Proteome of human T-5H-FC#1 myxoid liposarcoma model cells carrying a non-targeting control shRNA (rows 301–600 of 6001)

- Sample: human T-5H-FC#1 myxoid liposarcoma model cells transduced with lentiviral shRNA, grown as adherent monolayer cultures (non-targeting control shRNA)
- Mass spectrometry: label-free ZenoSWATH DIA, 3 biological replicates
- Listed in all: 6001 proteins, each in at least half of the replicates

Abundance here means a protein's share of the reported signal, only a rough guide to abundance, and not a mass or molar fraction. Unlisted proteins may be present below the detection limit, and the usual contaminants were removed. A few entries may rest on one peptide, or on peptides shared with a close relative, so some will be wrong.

PCMT1 (Protein-L-isoaspartate(D-aspartate) O-methyltransferase) [P22061]: 0.063%; TFG (Protein TFG) [Q92734]: 0.063%; PABPC1 (Polyadenylate-binding protein 1) [P11940]: 0.063%; S100A10 (Protein S100-A10) [P60903]: 0.063%; H1-0 (Histone H1.0) [P07305]: 0.062%; SNRPD3 (Small nuclear ribonucleoprotein Sm D3) [P62318]: 0.062%; ADK (Adenosine kinase) [P55263]: 0.062%; NONO (Non-POU domain-containing octamer-binding protein) [Q15233]: 0.062%; FSCN1 (Fascin) [Q16658]: 0.062%; DDX5 (Probable ATP-dependent RNA helicase DDX5) [P17844]: 0.062%; RPS27 (Small ribosomal subunit protein eS27) [P42677]: 0.062%; HNRNPF (Heterogeneous nuclear ribonucleoprotein F) [P52597]: 0.061%; FKBP10 (Peptidyl-prolyl cis-trans isomerase FKBP10) [Q96AY3]: 0.061%; THRAP3 (Thyroid hormone receptor-associated protein 3) [Q9Y2W1]: 0.061%; SRSF1 (Serine/arginine-rich splicing factor 1) [Q07955]: 0.06%; ACTR3 (Actin-related protein 3) [P61158]: 0.06%; PAFAH1B2 (Platelet-activating factor acetylhydrolase IB subunit alpha2) [P68402]: 0.06%; SRSF7 (Serine/arginine-rich splicing factor 7) [Q16629]: 0.06%; PSMA5 (Proteasome subunit alpha type-5) [P28066]: 0.06%; PPA1 (Inorganic pyrophosphatase) [Q15181]: 0.059%; CALD1 (Caldesmon) [Q05682]: 0.059%.
SSR1 (Translocon-associated protein subunit alpha) [P43307]: 0.059%; U2AF1 (Splicing factor U2AF 35 kDa subunit) [Q01081]: 0.058%; SERPINB2 (Plasminogen activator inhibitor 2) [P05120]: 0.058%; VDAC2 (Non-selective voltage-gated ion channel VDAC2) [P45880]: 0.058%; PRDM2 (PR domain zinc finger protein 2) [Q13029]: 0.058%; HSP90AB4P (Putative heat shock protein HSP 90-beta 4) [Q58FF6]: 0.058%; ZYX (Zyxin) [Q15942]: 0.057%; ACLY (ATP-citrate synthase) [P53396]: 0.057%; UBA1 (Ubiquitin-like modifier-activating enzyme 1) [P22314]: 0.057%; S100A13 (Protein S100-A13) [Q99584]: 0.057%; AK2 (Adenylate kinase 2, mitochondrial) [P54819]: 0.057%; NASP (Nuclear autoantigenic sperm protein) [P49321]: 0.056%; PTBP1 (Polypyrimidine tract-binding protein 1) [P26599]: 0.056%; NAMPT (Nicotinamide phosphoribosyltransferase) [P43490]: 0.056%; TXNDC5 (Thioredoxin domain-containing protein 5) [Q8NBS9]: 0.056%; CS (Citrate synthase, mitochondrial) [O75390]: 0.055%; RDX (Radixin) [P35241]: 0.055%; HSPA4 (Heat shock 70 kDa protein 4) [P34932]: 0.055%; FUBP1 (Far upstream element-binding protein 1) [Q96AE4]: 0.055%; PSMB7 (Proteasome subunit beta type-7) [Q99436]: 0.055%; RAD23B (UV excision repair protein RAD23 homolog B) [P54727]: 0.054%.
COPB2 (Coatomer subunit beta') [P35606]: 0.054%; KHDRBS1 (KH domain-containing, RNA-binding, signal transduction-associated protein 1) [Q07666]: 0.054%; AKR1B1 (Aldo-keto reductase family 1 member B1) [P15121]: 0.054%; VPS29 (Vacuolar protein sorting-associated protein 29) [Q9UBQ0]: 0.054%; C1QBP (Complement component 1 Q subcomponent-binding protein, mitochondrial) [Q07021]: 0.054%; NME1 (Nucleoside diphosphate kinase A) [P15531]: 0.054%; EIF2S1 (Eukaryotic translation initiation factor 2 subunit 1) [P05198]: 0.053%; DLST (Dihydrolipoyllysine-residue succinyltransferase component of 2-oxoglutarate dehydrogenase complex, mitochondrial) [P36957]: 0.053%; KPNA2 (Importin subunit alpha-1) [P52292]: 0.053%; SSB (Lupus La protein) [P05455]: 0.053%; HMGB2 (High mobility group protein B2) [P26583]: 0.053%; YWHAQ (14-3-3 protein theta) [P27348]: 0.053%; CTSD (Cathepsin D) [P07339]: 0.053%; PSMB2 (Proteasome subunit beta type-2) [P49721]: 0.053%; PFDN2 (Prefoldin subunit 2) [Q9UHV9]: 0.053%; RANBP1 (Ran-specific GTPase-activating protein) [P43487]: 0.052%; RPS23 (Small ribosomal subunit protein uS12) [P62266]: 0.052%; SYNCRIP (Heterogeneous nuclear ribonucleoprotein Q) [O60506]: 0.052%; RPS15 (Small ribosomal subunit protein uS19) [P62841]: 0.051%; NAP1L1 (Nucleosome assembly protein 1-like 1) [P55209]: 0.05%; OR2T1 (Olfactory receptor 2T1) [O43869]: 0.05%.
TARS1 (Threonine--tRNA ligase 1, cytoplasmic) [P26639]: 0.05%; CAVIN1 (Caveolae-associated protein 1) [Q6NZI2]: 0.05%; ATIC (Bifunctional purine biosynthesis protein ATIC) [P31939]: 0.05%; ATP5F1D (ATP synthase F(1) complex subunit delta, mitochondrial) [P30049]: 0.05%; SARNP (SAP domain-containing ribonucleoprotein) [P82979]: 0.05%; SND1 (Staphylococcal nuclease domain-containing protein 1) [Q7KZF4]: 0.049%; NAP1L4 (Nucleosome assembly protein 1-like 4) [Q99733]: 0.049%; UAP1 (UDP-N-acetylhexosamine pyrophosphorylase) [Q16222]: 0.049%; OLA1 (Obg-like ATPase 1) [Q9NTK5]: 0.049%; HNRNPM (Heterogeneous nuclear ribonucleoprotein M) [P52272]: 0.049%; CD44 (CD44 antigen) [P16070]: 0.049%; ADH5 (Alcohol dehydrogenase class-3) [P11766]: 0.049%; CLIC4 (Chloride intracellular channel protein 4) [Q9Y696]: 0.049%; APEX1 (DNA repair nuclease/redox regulator APEX1) [P27695]: 0.048%; CLTC (Clathrin heavy chain 1) [Q00610]: 0.048%; SRM (Spermidine synthase) [P19623]: 0.048%; LXN (Latexin) [Q9BS40]: 0.048%; ALDH9A1 (4-trimethylaminobutyraldehyde dehydrogenase) [P49189]: 0.048%; AKAP12 (A-kinase anchor protein 12) [Q02952]: 0.048%; HNRNPC (Heterogeneous nuclear ribonucleoproteins C1/C2) [P07910]: 0.048%; PLS3 (Plastin-3) [P13797]: 0.048%.
SRSF6 (Serine/arginine-rich splicing factor 6) [Q13247]: 0.048%; MTPN (Myotrophin) [P58546]: 0.048%; APMAP (Adipocyte plasma membrane-associated protein) [Q9HDC9]: 0.047%; DDOST (Dolichyl-diphosphooligosaccharide--protein glycosyltransferase 48 kDa subunit) [P39656]: 0.047%; HNRNPDL (Heterogeneous nuclear ribonucleoprotein D-like) [O14979]: 0.047%; CAPN2 (Calpain-2 catalytic subunit) [P17655]: 0.047%; DCTN2 (Dynactin subunit 2) [Q13561]: 0.047%; ACTN1 (Alpha-actinin-1) [P12814]: 0.047%; HADHB (Trifunctional enzyme subunit beta, mitochondrial) [P55084]: 0.047%; PDIA4 (Protein disulfide-isomerase A4) [P13667]: 0.047%; GART (Trifunctional purine biosynthetic protein adenosine-3) [P22102]: 0.047%; KPNB1 (Importin subunit beta-1) [Q14974]: 0.047%; CFL2 (Cofilin-2) [Q9Y281]: 0.047%; STMN2 (Stathmin-2) [Q93045]: 0.046%; BOLA2 (BolA-like protein 2) [Q9H3K6]: 0.046%; DNAJA1 (DnaJ homolog subfamily A member 1) [P31689]: 0.046%; XRCC6 (X-ray repair cross-complementing protein 6) [P12956]: 0.046%; GSS (Glutathione synthetase) [P48637]: 0.046%; MYDGF (Myeloid-derived growth factor) [Q969H8]: 0.046%; ARPC1B (Actin-related protein 2/3 complex subunit 1B) [O15143]: 0.046%; FLNB (Filamin-B) [O75369]: 0.046%.
MTHFD1 (C-1-tetrahydrofolate synthase, cytoplasmic) [P11586]: 0.046%; SKP1 (S-phase kinase-associated protein 1) [P63208]: 0.046%; SCRN1 (Secernin-1) [Q12765]: 0.046%; EIF3J (Eukaryotic translation initiation factor 3 subunit J) [O75822]: 0.046%; HK1 (Hexokinase-1) [P19367]: 0.046%; CCT6B (T-complex protein 1 subunit zeta-2) [Q92526]: 0.046%; HNRNPA1 (Heterogeneous nuclear ribonucleoprotein A1) [P09651]: 0.046%; TLN1 (Talin-1) [Q9Y490]: 0.045%; EIF3G (Eukaryotic translation initiation factor 3 subunit G) [O75821]: 0.045%; PHB1 (Prohibitin 1) [P35232]: 0.045%; ALYREF (THO complex subunit 4) [Q86V81]: 0.045%; RRBP1 (Ribosome-binding protein 1) [Q9P2E9]: 0.045%; CSNK2B (Casein kinase II subunit beta) [P67870]: 0.045%; SNRPE (Small nuclear ribonucleoprotein E) [P62304]: 0.045%; HARS1 (Histidine--tRNA ligase, cytoplasmic) [P12081]: 0.045%; CDC37 (Hsp90 co-chaperone Cdc37) [Q16543]: 0.045%; MT-CO2 (Cytochrome c oxidase subunit 2) [P00403]: 0.044%; NARS1 (Asparagine--tRNA ligase, cytoplasmic) [O43776]: 0.044%; PNP (Purine nucleoside phosphorylase) [P00491]: 0.044%; TXNL1 (Thioredoxin-like protein 1) [O43396]: 0.044%; PPP2R1A (Serine/threonine-protein phosphatase 2A 65 kDa regulatory subunit A alpha isoform) [P30153]: 0.044%.
PSME1 (Proteasome activator complex subunit 1) [Q06323]: 0.043%; CAPNS1 (Calpain small subunit 1) [P04632]: 0.043%; SYNE1 (Nesprin-1) [Q8NF91]: 0.043%; PDIA6 (Protein disulfide-isomerase A6) [Q15084]: 0.043%; DIABLO (Diablo IAP-binding mitochondrial protein) [Q9NR28]: 0.043%; SNRPD1 (Small nuclear ribonucleoprotein Sm D1) [P62314]: 0.043%; HNRNPA0 (Heterogeneous nuclear ribonucleoprotein A0) [Q13151]: 0.043%; TMPO: 0.042%; RPS24 (Small ribosomal subunit protein eS24) [P62847]: 0.042%; TRIM28 (Transcription intermediary factor 1-beta) [Q13263]: 0.042%; RUVBL2 (RuvB-like 2) [Q9Y230]: 0.042%; TUFM (Elongation factor Tu, mitochondrial) [P49411]: 0.042%; GGH (Gamma-glutamyl hydrolase) [Q92820]: 0.042%; RECQL (ATP-dependent DNA helicase Q1) [P46063]: 0.042%; DYNLL1 (Dynein light chain 1, cytoplasmic) [P63167]: 0.042%; GARS1 (Glycine--tRNA ligase) [P41250]: 0.042%; BUB3 (Mitotic checkpoint protein BUB3) [O43684]: 0.042%; SNRPF (Small nuclear ribonucleoprotein F) [P62306]: 0.042%; PDCD5 (Programmed cell death protein 5) [O14737]: 0.042%; ATP5IF1 (ATPase inhibitor, mitochondrial) [Q9UII2]: 0.042%; RBM8A (RNA-binding protein 8A) [Q9Y5S9]: 0.042%.
MANF (Mesencephalic astrocyte-derived neurotrophic factor) [P55145]: 0.042%; PFN2 (Profilin-2) [P35080]: 0.042%; SNX3 (Sorting nexin-3) [O60493]: 0.041%; NAGK (N-acetyl-D-glucosamine kinase) [Q9UJ70]: 0.041%; CAPG (Macrophage-capping protein) [P40121]: 0.041%; TMA7 (Translation machinery-associated protein 7) [Q9Y2S6]: 0.041%; NLRC3 (NLR family CARD domain-containing protein 3) [Q7RTR2]: 0.041%; LAMP2 (Lysosome-associated membrane glycoprotein 2) [P13473]: 0.041%; FLNC (Filamin-C) [Q14315]: 0.041%; TXNRD1 (Thioredoxin reductase 1, cytoplasmic) [Q16881]: 0.041%; SRI (Sorcin) [P30626]: 0.041%; STRAP (Serine-threonine kinase receptor-associated protein) [Q9Y3F4]: 0.04%; DDX17 (Probable ATP-dependent RNA helicase DDX17) [Q92841]: 0.04%; DDX21 (Nucleolar RNA helicase 2) [Q9NR30]: 0.04%; PSMD14 (26S proteasome non-ATPase regulatory subunit 14) [O00487]: 0.04%; COL6A3 (Collagen alpha-3(VI) chain) [P12111]: 0.04%; ACTB (Actin, cytoplasmic 1) [P60709]: 0.04%; COX4I1 (Cytochrome c oxidase subunit 4 isoform 1, mitochondrial) [P13073]: 0.04%; USP14 (Ubiquitin carboxyl-terminal hydrolase 14) [P54578]: 0.04%; PFDN6 (Prefoldin subunit 6) [O15212]: 0.04%; RPN2 (Dolichyl-diphosphooligosaccharide--protein glycosyltransferase subunit 2) [P04844]: 0.039%.
CNPY2 (Protein canopy homolog 2) [Q9Y2B0]: 0.039%; TMED9 (Transmembrane emp24 domain-containing protein 9) [Q9BVK6]: 0.039%; DHX9 (ATP-dependent RNA helicase A) [Q08211]: 0.039%; BDH2 (Dehydrogenase/reductase SDR family member 6) [Q9BUT1]: 0.039%; RPS29 (Small ribosomal subunit protein uS14) [P62273]: 0.039%; SNRNP70 (U1 small nuclear ribonucleoprotein 70 kDa) [P08621]: 0.039%; ECHS1 (Enoyl-CoA hydratase, mitochondrial) [P30084]: 0.039%; DARS1 (Aspartate--tRNA ligase, cytoplasmic) [P14868]: 0.039%; ARFIP2 (Arfaptin-2) [P53365]: 0.039%; FEN1 (Flap endonuclease 1) [P39748]: 0.039%; UBE2N (Ubiquitin-conjugating enzyme E2 N) [P61088]: 0.039%; TXNDC12 (Thioredoxin domain-containing protein 12) [O95881]: 0.039%; CHMP4B (Charged multivesicular body protein 4b) [Q9H444]: 0.039%; GOT1 (Aspartate aminotransferase, cytoplasmic) [P17174]: 0.039%; GDI2 (Rab GDP dissociation inhibitor beta) [P50395]: 0.039%; KARS1 (Lysine--tRNA ligase) [Q15046]: 0.038%; MCTS1 (Malignant T-cell-amplified sequence 1) [Q9ULC4]: 0.038%; GMPS (GMP synthase [glutamine-hydrolyzing]) [P49915]: 0.038%; CABP7 (Calcium-binding protein 7) [Q86V35]: 0.038%; PEA15 (Astrocytic phosphoprotein PEA-15) [Q15121]: 0.038%; SEC61B (Protein transport protein Sec61 subunit beta) [P60468]: 0.038%.
SEC22B (Vesicle-trafficking protein SEC22b) [O75396]: 0.038%; U2AF2 (Splicing factor U2AF 65 kDa subunit) [P26368]: 0.038%; PGRMC1 (Membrane-associated progesterone receptor component 1) [O00264]: 0.038%; PSMC3 (26S proteasome regulatory subunit 6A) [P17980]: 0.038%; TUT4 (Terminal uridylyltransferase 4) [Q5TAX3]: 0.038%; DNAJB1 (DnaJ homolog subfamily B member 1) [P25685]: 0.038%; NSFL1C (NSFL1 cofactor p47) [Q9UNZ2]: 0.038%; HDLBP (Vigilin) [Q00341]: 0.038%; ATP1A1 (Sodium/potassium-transporting ATPase subunit alpha-1) [P05023]: 0.037%; PHB2 (Prohibitin-2) [Q99623]: 0.037%; EIF4G1 (Eukaryotic translation initiation factor 4 gamma 1) [Q04637]: 0.037%; PSMD8 (26S proteasome non-ATPase regulatory subunit 8) [P48556]: 0.037%; GLUD1 (Glutamate dehydrogenase 1, mitochondrial) [P00367]: 0.037%; YWHAH (14-3-3 protein eta) [Q04917]: 0.037%; PAFAH1B1 (Platelet-activating factor acetylhydrolase IB subunit beta) [P43034]: 0.036%; PSMB5 (Proteasome subunit beta type-5) [P28074]: 0.036%; SMAP1 (Stromal membrane-associated protein 1) [Q8IYB5]: 0.036%; EWSR1 (RNA-binding protein EWS) [Q01844]: 0.036%; EIF3A (Eukaryotic translation initiation factor 3 subunit A) [Q14152]: 0.036%; CDC42 (Cell division control protein 42 homolog) [P60953]: 0.036%; COPZ1 (Coatomer subunit zeta-1) [P61923]: 0.036%.
WDR77 (Methylosome protein WDR77) [Q9BQA1]: 0.036%; FASN (Fatty acid synthase) [P49327]: 0.036%; TPM2 (Tropomyosin beta chain) [P07951]: 0.036%; PAPSS2 (Bifunctional 3'-phosphoadenosine 5'-phosphosulfate synthase 2) [O95340]: 0.036%; ILF3 (Interleukin enhancer-binding factor 3) [Q12906]: 0.035%; DEK (Protein DEK) [P35659]: 0.035%; SLC25A6 (ADP/ATP translocase 3) [P12236]: 0.035%; PRMT1 (Protein arginine N-methyltransferase 1) [Q99873]: 0.035%; CUTA (Protein CutA) [O60888]: 0.035%; BASP1 (Brain acid soluble protein 1) [P80723]: 0.035%; COPA (Coatomer subunit alpha) [P53621]: 0.035%; PLIN3 (Perilipin-3) [O60664]: 0.035%; DBI (Acyl-CoA-binding protein) [P07108]: 0.035%; CHMP5 (Charged multivesicular body protein 5) [Q9NZZ3]: 0.035%; LSM3 (U6 snRNA-associated Sm-like protein LSm3) [P62310]: 0.035%; BZW1 (eIF5-mimic protein 2) [Q7L1Q6]: 0.034%; NANS (N-acetylneuraminate-9-phosphate synthase) [Q9NR45]: 0.034%; OAT (Ornithine aminotransferase, mitochondrial) [P04181]: 0.034%; HNRNPA3 (Heterogeneous nuclear ribonucleoprotein A3) [P51991]: 0.034%; NUDT21 (Cleavage and polyadenylation specificity factor subunit 5) [O43809]: 0.034%; LSM2 (U6 snRNA-associated Sm-like protein LSm2) [Q9Y333]: 0.034%.
PSMD13 (26S proteasome non-ATPase regulatory subunit 13) [Q9UNM6]: 0.034%; PRPF19 (Pre-mRNA-processing factor 19) [Q9UMS4]: 0.034%; HPRT1 (Hypoxanthine-guanine phosphoribosyltransferase) [P00492]: 0.034%; PPP1CB (Serine/threonine-protein phosphatase PP1-beta catalytic subunit) [P62140]: 0.034%; CAPZA1 (F-actin-capping protein subunit alpha-1) [P52907]: 0.034%; FN1 (Fibronectin) [P02751]: 0.034%; GOT2 (Aspartate aminotransferase, mitochondrial) [P00505]: 0.034%; PDLIM1 (PDZ and LIM domain protein 1) [O00151]: 0.034%; MTAP (S-methyl-5'-thioadenosine phosphorylase) [Q13126]: 0.034%; GSPT1 (Eukaryotic peptide chain release factor GTP-binding subunit ERF3A) [P15170]: 0.034%; VAPA (Vesicle-associated membrane protein-associated protein A) [Q9P0L0]: 0.034%; CSDE1 (Cold shock domain-containing protein E1) [O75534]: 0.034%; SET (Protein SET) [Q01105]: 0.033%; ACTN4 (Alpha-actinin-4) [O43707]: 0.033%; FKBP3 (Peptidyl-prolyl cis-trans isomerase FKBP3) [Q00688]: 0.033%; PFKP (ATP-dependent 6-phosphofructokinase, platelet type) [Q01813]: 0.033%; ATP5PD (ATP synthase peripheral stalk subunit d, mitochondrial) [O75947]: 0.033%; ATP5PF (ATP synthase peripheral stalk subunit F6, mitochondrial) [P18859]: 0.033%; EIF3F (Eukaryotic translation initiation factor 3 subunit F) [O00303]: 0.033%; SSBP1 (Single-stranded DNA-binding protein, mitochondrial) [Q04837]: 0.033%; AARS1 (Alanine--tRNA ligase, cytoplasmic) [P49588]: 0.033%.
LRPPRC (Leucine-rich PPR motif-containing protein, mitochondrial) [P42704]: 0.033%; ABCE1 (ATP-binding cassette sub-family E member 1) [P61221]: 0.033%; GLRX3 (Glutaredoxin-3) [O76003]: 0.033%; DDB1 (DNA damage-binding protein 1) [Q16531]: 0.033%; PSAT1 (Phosphoserine aminotransferase) [Q9Y617]: 0.033%; ERP29 (Endoplasmic reticulum resident protein 29) [P30040]: 0.033%; G6PD (Glucose-6-phosphate 1-dehydrogenase) [P11413]: 0.033%; ATP1B3 (Sodium/potassium-transporting ATPase subunit beta-3) [P54709]: 0.032%; QPRT (Nicotinate-nucleotide pyrophosphorylase [carboxylating]) [Q15274]: 0.032%; LAP3 (Cytosol aminopeptidase) [P28838]: 0.032%; SEC31A (Protein transport protein Sec31A) [O94979]: 0.032%; UQCRB (Cytochrome b-c1 complex subunit 7) [P14927]: 0.032%; MMP3 (Stromelysin-1) [P08254]: 0.032%; EDF1 (Endothelial differentiation-related factor 1) [O60869]: 0.032%; PDLIM7 (PDZ and LIM domain protein 7) [Q9NR12]: 0.032%; HSD17B10 (3-hydroxyacyl-CoA dehydrogenase type-2) [Q99714]: 0.032%; ISG15 (Ubiquitin-like protein ISG15) [P05161]: 0.032%; RTRAF (RNA transcription, translation and transport factor protein) [Q9Y224]: 0.032%; SEPTIN7 (Septin-7) [Q16181]: 0.032%; PAFAH1B3 (Platelet-activating factor acetylhydrolase IB subunit alpha1) [Q15102]: 0.032%; CNN2 (Calponin-2) [Q99439]: 0.032%.
SMC4 (Structural maintenance of chromosomes protein 4) [Q9NTJ3]: 0.032%; ELAVL1 (ELAV-like protein 1) [Q15717]: 0.032%; PNRC1 (Proline-rich nuclear receptor coactivator 1) [Q12796]: 0.031%; SARS1 (Serine--tRNA ligase, cytoplasmic) [P49591]: 0.031%; SURF4 (Surfeit locus protein 4) [O15260]: 0.031%; EIF5 (Eukaryotic translation initiation factor 5) [P55010]: 0.031%; DHX15 (ATP-dependent RNA helicase DHX15) [O43143]: 0.031%; EIF3D (Eukaryotic translation initiation factor 3 subunit D) [O15371]: 0.031%; PSMC5 (26S proteasome regulatory subunit 8) [P62195]: 0.031%; CSRP3 (Cysteine and glycine-rich protein 3) [P50461]: 0.031%; CD59 (CD59 glycoprotein) [P13987]: 0.031%; SEC13 (Protein SEC13 homolog) [P55735]: 0.031%; TBCB (Tubulin-folding cofactor B) [Q99426]: 0.031%; RNH1 (Ribonuclease inhibitor) [P13489]: 0.031%; EIF3I (Eukaryotic translation initiation factor 3 subunit I) [Q13347]: 0.031%; ICAM1 (Intercellular adhesion molecule 1) [P05362]: 0.031%; PSMB3 (Proteasome subunit beta type-3) [P49720]: 0.031%; DNAJC9 (DnaJ homolog subfamily C member 9) [Q8WXX5]: 0.031%; DUT (Deoxyuridine 5'-triphosphate nucleotidohydrolase, mitochondrial) [P33316]: 0.031%; GNB1 (Guanine nucleotide-binding protein G(I)/G(S)/G(T) subunit beta-1) [P62873]: 0.031%; PODXL (Podocalyxin) [O00592]: 0.031%.
PRMT5 (Protein arginine N-methyltransferase 5) [O14744]: 0.03%; RAP1B (Ras-related protein Rap-1b) [P61224]: 0.03%; ATOX1 (Copper transport protein ATOX1) [O00244]: 0.03%; LMNB1 (Lamin-B1) [P20700]: 0.03%; PITPNB (Phosphatidylinositol transfer protein beta isoform) [P48739]: 0.03%; CORO1C (Coronin-1C) [Q9ULV4]: 0.03%.